# ROHU_019286, Desmoplakin-like protein in Labeo rohita

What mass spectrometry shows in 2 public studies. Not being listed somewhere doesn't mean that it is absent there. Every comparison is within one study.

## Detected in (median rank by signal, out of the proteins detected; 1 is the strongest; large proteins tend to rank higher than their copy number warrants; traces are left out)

- kidney: no. 120 of 820 (1 study)
- kidney (Labeo rohita with Edwardsiella tarda): no. 120 of 660 (1 study)
- intestine: no. 230 of 2000 (1 study)